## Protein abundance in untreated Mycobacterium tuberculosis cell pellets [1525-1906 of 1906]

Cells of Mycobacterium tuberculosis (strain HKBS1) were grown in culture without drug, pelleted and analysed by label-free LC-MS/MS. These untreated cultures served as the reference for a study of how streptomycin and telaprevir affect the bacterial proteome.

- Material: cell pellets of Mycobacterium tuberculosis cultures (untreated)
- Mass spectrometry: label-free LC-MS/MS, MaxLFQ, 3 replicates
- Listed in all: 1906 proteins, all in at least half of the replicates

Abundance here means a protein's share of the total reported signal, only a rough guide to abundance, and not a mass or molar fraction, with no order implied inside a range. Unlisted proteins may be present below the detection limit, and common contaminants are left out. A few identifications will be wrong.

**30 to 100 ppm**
- aceAa Putative isocitrate lyase subunit A
- ackA Acetate kinase
- acrA1 Possible multi-functional enzyme with acyl-CoA-reductase activity AcrA1
- adhD Putative alcohol dehydrogenase D
- aftA Galactan 5-O-arabinofuranosyltransferase
- ahpD Alkyl hydroperoxide reductase AhpD
- aldC Probable aldehyde dehydrogenase AldC
- amiA1 Possible N-acyl-L-amino acid amidohydrolase AmiA1 (N-acyl-L-amino acid aminohydrolase)
- amiB1 Probable amidohydrolase AmiB1 (aminohydrolase)
- ansA L-asparaginase
- aosR Oxidative stress regulator AosR
- apeB Probable M18 family aminopeptidase 2
- argD Acetylornithine aminotransferase
- argH Argininosuccinate lyase
- aroE Probable shikimate 5-dehydrogenase AroE (5-dehydroshikimate reductase)
- aroK Shikimate kinase
- bisC Probable biotin sulfoxide reductase BisC (BDS reductase) (BSO reductase)
- bkdA 3-methyl-2-oxobutanoate dehydrogenase subunit alpha
- carA Carbamoyl phosphate synthase small chain
- cfp6 Low molecular weight protein antigen 6
- cgoX Coproporphyrinogen III oxidase
- cmk Cytidylate kinase
- cobG Precorrin-3B synthase CobG
- cobH Precorrin-8X methylmutase
- cobO Probable cob(I)alamin adenosyltransferase CobO (corrinoid adenosyltransferase) (corrinoid adotransferase activity)
- cobQ2 Possible cobyric acid synthase CobQ2
- csd Probable cysteine desulfurase
- csm6 CRISPR system endoribonuclease Csm6
- ctpA Copper-exporting P-type ATPase
- ctpB Cation-transporting P-type ATPase B
- ctpE Calcium-transporting ATPase CtpE
- ctpH Possible metal cation transporting P-type ATPase CtpH
- cyp137 Putative cytochrome P450 137
- cyp138 Putative cytochrome P450 138
- cyp143 Cytochrome P450 143
- dao D-amino-acid oxidase
- dapE Putative succinyl-diaminopimelate desuccinylase DapE
- dapF Diaminopimelate epimerase
- dcd dCTP deaminase, dUMP-forming
- dinG ATP-dependent helicase DinG
- dyp Dye-decolorizing peroxidase
- eccCb1 ESX-1 secretion system protein EccCb1
- echA12 Probable enoyl-CoA hydratase EchA12
- echA15 Probable enoyl-CoA hydratase EchA15 (enoyl hydrase) (unsaturated acyl-CoA hydratase) (crotonase)
- echA2 enoyl-CoA hydratase EchA2 (enoyl hydrase) (unsaturated acyl-CoA hydratase) (crotonase)
- egtB Hercynine oxygenase
- egtD Histidine N-alpha-methyltransferase
- eis N-acetyltransferase Eis
- ephB Epoxide hydrolase B
- ephE Possible epoxide hydrolase EphE (epoxide hydratase) (arene-oxide hydratase)
- ethR HTH-type transcriptional regulator EthR
- fadA5 Steroid 3-ketoacyl-CoA thiolase
- fadA6 Steroid 3-ketoacyl-CoA thiolase FadA6
- fadE16 Possible acyl-CoA dehydrogenase FadE16
- fadE22 Probable acyl-CoA dehydrogenase FadE22
- fadE8 Probable acyl-CoA dehydrogenase FadE8
- fbiA Phosphoenolpyruvate transferase
- gabT 4-aminobutyrate aminotransferase
- gadB Probable glutamate decarboxylase GadB
- galE1 UDP-glucose 4-epimerase
- gca Possible GDP-mannose 4,6-dehydratase Gca (GDP-D-mannose dehydratase)
- gcvP Probable glycine dehydrogenase (decarboxylating)
- glbO Group 2 truncated hemoglobin GlbO
- glnA4 Probable glutamine synthetase GlnA4 (glutamine synthase) (GS-II)
- glpD1 Glycerol-3-phosphate dehydrogenase 1
- gltD Glutamate synthase [NADPH] small chain
- gmk Guanylate kinase
- gpgP Glucosyl-3-phosphoglycerate phosphatase
- gpm2 Acid phosphatase
- gpsA2 Glycerol-3-phosphate dehydrogenase [NAD(P)+] 2
- grcC2 Dimethylallyltranstransferase
- hemB Delta-aminolevulinic acid dehydratase
- hemC Porphobilinogen deaminase
- hflX Probable GTP-binding protein HflX
- higA1 Antitoxin HigA1
- hisC Histidinol-phosphate aminotransferase
- hisD Histidinol dehydrogenase
- hisE Phosphoribosyl-ATP pyrophosphatase
- hisH Imidazole glycerol phosphate synthase subunit HisH
- hsaC Iron-dependent extradiol dioxygenase
- hsdM Possible type I restriction/modification system DNA methylase HsdM (M protein) (DNA methyltransferase)
- hspR Probable heat shock protein transcriptional repressor HspR (MerR family)
- iscS IscS-like cysteine desulfurase
- kstR HTH-type transcriptional repressor KstR
- lat L-lysine-epsilon aminotransferase
- ldtB L,D-transpeptidase 2
- leuC 3-isopropylmalate dehydratase large subunit
- leuS Leucine--tRNA ligase
- lhr Probable ATP-dependent helicase Lhr (large helicase-related protein)
- ligD Multifunctional non-homologous end joining DNA repair protein LigD
- lipA Lipoyl synthase
- lipB Octanoyltransferase
- lipO Probable esterase LipO
- lipP Probable esterase/lipase LipP
- lipT Carboxylesterase LipT
- lipV Lipase LipV
- lppI Probable lipoprotein LppI
- lppJ Putative lipoprotein LppJ
- lppL Probable conserved lipoprotein LppL
- lpqW Probable monoacyl phosphatidylinositol tetramannoside-binding protein LpqW
- ltp1 Probable lipid-transfer protein Ltp1
- lysA Diaminopimelate decarboxylase
- mbcA Mycobacterial cidal antitoxin MbcA
- mbtM Medium/long-chain-fatty-acid--[acyl-carrier-protein] ligase MbtM
- mce3R Transcriptional repressor Mce3R
- mcr Alpha-methylacyl-CoA racemase
- mec CysO-cysteine peptidase
- menE Probable 2-succinylbenzoate--CoA ligase
- menJ Menaquinone reductase
- metZ O-succinylhomoserine sulfhydrylase
- mftC Mycofactocin maturase MftC
- miaA tRNA dimethylallyltransferase
- miaB tRNA-2-methylthio-N(6)-dimethylallyladenosine synthase
- mku Non-homologous end joining protein Ku
- mmpL10 Acyltrehalose exporter MmpL10
- moaC2 Cyclic pyranopterin monophosphate synthase 2
- moaE2 Molybdopterin molybdenumtransferase 2
- moeB2 Probable molybdenum cofactor biosynthesis protein MoeB2 (MPT-synthase sulfurylase) (molybdopterin synthase sulphurylase)
- mshA D-inositol 3-phosphate glycosyltransferase
- mtnN 5'-methylthioadenosine/S-adenosylhomocysteine nucleosidase
- mtnP S-methyl-5'-thioadenosine phosphorylase
- mtr Mycothione reductase
- mutB Probable methylmalonyl-CoA mutase large subunit
- mutT3 Putative 8-oxo-dGTP diphosphatase 3
- narK2 Probable nitrate/nitrite transporter NarK2
- nei1 Endonuclease 8 1
- nlhH Carboxylesterase NlhH
- obg GTPase Obg
- omt Probable O-methyltransferase Omt
- oppB Oligopeptide transport system permease protein OppB
- OprA Osmosensory protein A
- orn Oligoribonuclease
- otsB Trehalose-phosphate phosphatase
- papA1 2'-acyl-2-O-sulfo-trehalose (hydroxy)phthioceranyltransferase PapA1
- papA3 Acyltransferase PapA3
- pcd Probable piperideine-6-carboxilic acid dehydrogenase Pcd (piperideine-6-carboxylate dehydrogenase)
- PE15 PE family immunomodulator PE15
- pgi Glucose-6-phosphate isomerase
- pgmA Probable phosphoglucomutase PgmA (glucose phosphomutase) (PGM)
- pimF Putative glycosyltransferases
- pknI Serine/threonine-protein kinase PknI
- pknJ Serine/threonine-protein kinase PknJ
- pknL Serine/threonine-protein kinase PknL
- pks11 Methyl-branched alkylpyrone synthesis polyketide synthase-like Pks11
- pks6 Probable membrane bound polyketide synthase Pks6
- plcB Phospholipase C B
- pmmB Probable phosphomannomutase PmmB (phosphomannose mutase)
- ppx2 Exopolyphosphatase 2
- prfA Peptide chain release factor 1
- proV Possible osmoprotectant (glycine betaine/carnitine/choline/L-proline) transport ATP-binding protein ABC transporter ProV
- pth Peptidyl-tRNA hydrolase
- punA Purine nucleoside phosphorylase
- purB Probable adenylosuccinate lyase PurB (adenylosuccinase) (ASL) (ASASE)
- pyrC Dihydroorotase
- ramB HTH-type transcriptional regulator RamB
- recC RecBCD enzyme subunit RecC
- regX3 Sensory transduction protein RegX3
- ribF
- rmlC dTDP-4-dehydrorhamnose 3,5-epimerase
- rnpA Ribonuclease P protein component
- rraA Putative 4-hydroxy-4-methyl-2-oxoglutarate aldolase
- rsmH Ribosomal RNA small subunit methyltransferase H
- Rv0027 Uncharacterized protein Rv0027
- Rv0029 Conserved hypothetical protein
- Rv0047c Conserved protein
- Rv0051 Probable conserved transmembrane protein
- Rv0074 Conserved protein
- Rv0075 Probable aminotransferase
- Rv0081 Uncharacterized HTH-type transcriptional regulator Rv0081
- Rv0093c Uncharacterized protein Rv0093c
- Rv0123 Unknown protein
- Rv0139 Possible oxidoreductase
- Rv0158 Probable transcriptional regulatory protein (possibly TetR-family)
- Rv0161 Possible oxidoreductase
- Rv0201c Conserved protein
- Rv0264c Conserved hypothetical protein
- Rv0265c Probable periplasmic iron-transport lipoprotein
- Rv0293c Conserved protein
- Rv0303 Probable dehydrogenase/reductase
- Rv0310c Conserved protein
- Rv0311 Unknown protein
- Rv0331 Possible dehydrogenase/reductase
- Rv0332 Conserved protein
- Rv0339c Possible transcriptional regulatory protein
- Rv0386 Probable transcriptional regulatory protein (probably LuxR/UhpA-family)
- Rv0421c Conserved hypothetical protein
- Rv0424c Hypothetical protein
- Rv0430 Conserved hypothetical protein
- Rv0434 Conserved hypothetical protein
- Rv0441c Uncharacterized protein Rv0441c
- Rv0443 Conserved protein
- Rv0481c Uncharacterized protein Rv0481c
- Rv0485 Transcriptional regulator Rv0485
- Rv0492c Uncharacterized GMC-type oxidoreductase Rv0492c
- Rv0493c Uncharacterized protein Rv0493c
- Rv0528 Probable conserved transmembrane protein
- Rv0546c Conserved protein
- Rv0597c Conserved hypothetical protein
- Rv0633c Possible exported protein
- Rv0634c Possible glyoxalase II (hydroxyacylglutathione hydrolase) (GLX II)
- Rv0681 Uncharacterized HTH-type transcriptional regulator Rv0681
- Rv0740 Protein Rv0740
- Rv0774c Probable conserved exported protein
- Rv0812 Bifunctional aminodeoxychorismate lyase / D-amino acid transaminase
- Rv0817c Probable conserved exported protein
- Rv0830 Putative S-adenosyl-L-methionine-dependent methyltransferase Rv0830
- Rv0876c Uncharacterized protein Rv0876c
- Rv0939 Possible bifunctional enzyme: 2-hydroxyhepta-2,4-diene-1,7-dioate isomerase (HHDD isomerase) + cyclase/dehydrase
- Rv0940c Uncharacterized protein Rv0940c
- Rv0941c Conserved hypothetical protein
- Rv0958 Possible magnesium chelatase
- Rv0966c Uncharacterized protein Rv0966c
- Rv0988 Possible conserved exported protein
- Rv1050 Probable oxidoreductase
- Rv1056 Conserved protein
- Rv1062 Conserved hypothetical protein
- Rv1084 Conserved protein
- Rv1086 (2Z,6E)-farnesyl diphosphate synthase
- Rv1100 Conserved protein
- Rv1152 HTH-type transcriptional regulator Rv1152
- Rv1190 Conserved hypothetical protein
- Rv1230c Possible membrane protein
- Rv1249c Possible membrane protein
- Rv1251c Conserved hypothetical protein
- Rv1257c Probable oxidoreductase
- Rv1288 Esterase Rv1288
- Rv1314c Corrinoid adenosyltransferase
- Rv1322A Conserved protein
- Rv1363c Uncharacterized protein Rv1363c
- Rv1377c Putative transferase
- Rv1407 Putative methyltransferase Rv1407
- Rv1410c Triacylglyceride transporter Rv1410c
- Rv1417 Uncharacterized protein Rv1417
- Rv1425 Putative diacyglycerol O-acyltransferase Rv1425
- Rv1487 Conserved membrane protein
- Rv1501 Uncharacterized protein Rv1501
- Rv1509 Uncharacterized protein Rv1509
- Rv1524 Uncharacterized glycosyltransferase Rv1524
- Rv1534 Probable transcriptional regulator
- Rv1571 Conserved protein
- Rv1627c Probable nonspecific lipid-transfer protein
- Rv1647 Adenylate cyclase (ATP pyrophosphate-lyase) (adenylyl cyclase)
- Rv1691 Conserved hypothetical protein
- Rv1692 D-glycerol 3-phosphate phosphatase
- Rv1742 Unknown protein
- Rv1748 Unknown protein
- Rv1754c Conserved protein
- Rv1761c Possible exported protein
- Rv1773c Probable transcriptional regulatory protein
- Rv1778c Unknown protein
- Rv1812c NADH dehydrogenase-like protein Rv1812c
- Rv1828 Uncharacterized HTH-type transcriptional regulator Rv1828
- Rv1842c UPF0053 protein Rv1842c
- Rv1864c Conserved protein
- Rv1866 Probable CoA-transferase Rv1866
- Rv1868 Conserved hypothetical protein
- Rv1885c Secreted chorismate mutase
- Rv1927 Conserved hypothetical protein
- Rv1998c Uncharacterized protein Rv1998c
- Rv2006 Uncharacterized glycosyl hydrolase Rv2006
- Rv2008c Uncharacterized protein Rv2008c
- Rv2026c Universal stress protein Rv2026c
- Rv2067c Uncharacterized protein Rv2067c
- Rv2073c Uncharacterized oxidoreductase Rv2073c
- Rv2102 Uncharacterized protein Rv2102
- Rv2135c Conserved protein
- Rv2141c Conserved protein
- Rv2149c Purine nucleoside phosphorylase Rv2149c
- Rv2170 GCN5-like protein acetyltransferase Rv2170
- Rv2228c Bifunctional protein Rv2228c
- Rv2230c GTP cyclohydrolase 1 type 2 homolog
- Rv2235 Uncharacterized SURF1-like protein Rv2235
- Rv2237 Uncharacterized protein Rv2237
- Rv2251 Possible flavoprotein
- Rv2300c Probable metallo-hydrolase Rv2300c
- Rv2315c Conserved protein
- Rv2327 Conserved protein
- Rv2336 Hypothetical protein
- Rv2337c Hypothetical protein
- Rv2360c Unknown protein
- Rv2366c UPF0053 protein Rv2366c
- Rv2375 Conserved hypothetical protein
- Rv2402 Trehalase
- Rv2420c Conserved hypothetical protein
- Rv2423 Hypothetical protein
- Rv2474c Conserved hypothetical protein
- Rv2499c Possible oxidase regulatory-related protein
- Rv2516c Hypothetical protein
- Rv2548A Conserved protein
- Rv2559c Uncharacterized AAA domain-containing protein Rv2559c
- Rv2569c Uncharacterized protein Rv2569c
- Rv2613c AP-4-A phosphorylase
- Rv2616 Conserved protein
- Rv2630 Probable protein archease
- Rv2650c Possible PhiRv2 prophage protein
- Rv2670c Conserved hypothetical protein
- Rv2689c Conserved alanine and valine and glycine rich protein
- Rv2690c Probable conserved integral membrane alanine and valine and leucine rich protein
- Rv2728c Conserved alanine rich protein
- Rv2802c Hypothetical arginine and alanine rich protein
- Rv2826c Hypothetical protein
- Rv2828c Conserved hypothetical protein
- Rv2844 Conserved alanine rich protein
- Rv2854 Unknown protein
- Rv2893 Possible oxidoreductase
- Rv2900c Uncharacterized oxidoreductase Rv2900c
- Rv2913c Uncharacterized protein Rv2913c
- Rv2923c Uncharacterized protein Rv2923c
- Rv2989 Probable transcriptional regulatory protein
- Rv3035 Protein Rv3035
- Rv3049c Probable monooxygenase
- Rv3076 Conserved hypothetical protein
- Rv3092c Probable conserved integral membrane protein
- Rv3169 Conserved protein
- Rv3188 Probable mycobacterial cidal antitoxin Rv3188
- Rv3225c GCN5-related N-acetyltransferase, phosphorylase
- Rv3267 Conserved protein (CPSA-related protein)
- Rv3268 TIGR03089 family protein
- Rv3282 Nucleoside triphosphate pyrophosphatase
- Rv3362c Probable ATP/GTP-binding protein
- Rv3364c Serine protease inhibitor Rv3364c
- Rv3483c Possible exported protein
- Rv3488 Transcriptional regulator Rv3488
- Rv3626c Conserved hypothetical protein
- Rv3694c Possible conserved transmembrane protein
- Rv3729 Possible transferase
- Rv3762c Possible hydrolase
- Rv3779 Probable conserved transmembrane protein alanine and leucine rich
- Rv3786c Uncharacterized protein Rv3786c
- Rv3806c Decaprenyl-phosphate phosphoribosyltransferase
- Rv3815c Possible acyltransferase
- Rv3835 Uncharacterized membrane protein Rv3835
- Rv3837c Probable phosphoglycerate mutase (phosphoglyceromutase) (phosphoglycerate phosphomutase)
- Rv3860 Conserved protein
- Rv3916c Conserved hypothetical protein
- scpB Possible segregation and condensation protein ScpB
- sdaA L-serine dehydratase
- sepF Cell division protein SepF
- sigB RNA polymerase sigma factor SigB
- sigF RNA polymerase sigma factor SigF
- sigJ ECF RNA polymerase sigma factor SigJ
- smtB HTH-type transcriptional repressor SmtB
- subI Probable sulfate-binding lipoprotein SubI
- suhB Inositol-1-monophosphatase SuhB
- tatB Sec-independent protein translocase protein TatB
- tesB2 Probable acyl-CoA thioesterase II TesB2 (TEII)
- thyA Thymidylate synthase ThyA
- thyX Flavin-dependent thymidylate synthase
- tilS tRNA(Ile)-lysidine synthase
- tmk Thymidylate kinase
- treS Trehalose synthase/amylase TreS
- trmD tRNA (guanine-N(1)-)-methyltransferase
- trpS Tryptophan--tRNA ligase
- tsaD tRNA N6-adenosine threonylcarbamoyltransferase
- udgB Type-5 uracil-DNA glycosylase
- upp Uracil phosphoribosyltransferase
- uvrD2 ATP-dependent DNA helicase UvrD2
- vapB12 Putative antitoxin VapB12
- vapB17 Putative antitoxin VapB17
- vapB2 Antitoxin VapB2
- vapB28 Antitoxin VapB28
- vapC17 Ribonuclease VapC17
- xseA Exodeoxyribonuclease 7 large subunit
- xylB Possible D-xylulose kinase XylB (xylulokinase) (xylulose kinase)
- zwf1 Glucose-6-phosphate 1-dehydrogenase 1

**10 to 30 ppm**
- fbiD Phosphoenolpyruvate guanylyltransferase
- folP2 Inactive dihydropteroate synthase 2
- irtA Mycobactin import ATP-binding/permease protein IrtA
- mbtK Lysine N-acyltransferase MbtK
- pptH [Acyl-carrier-protein] phosphodiesterase PptH
- Rv0216 Double hotdog hydratase
- Rv0340 Conserved protein
- Rv0653c Possible transcriptional regulatory protein (probably TetR-family)
- Rv1474c HTH-type transcriptional repressor Rv1474c
- Rv1841c Uncharacterized protein Rv1841c
- Rv2016 Hypothetical protein
- Rv2033c Conserved hypothetical protein
- Rv2488c Probable transcriptional regulatory protein (LuxR-family)
- Rv2688c Fluoroquinolones export ATP-binding protein Rv2688c
- Rv2840c Conserved hypothetical protein
- vapB45 Putative antitoxin VapB45

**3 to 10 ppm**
- ipdC (3aS,4S,5R,7aS)-5-hydroxy-7a-methyl-1-oxo-octahydro-1H-indene-4-carboxyl-CoA dehydrogenase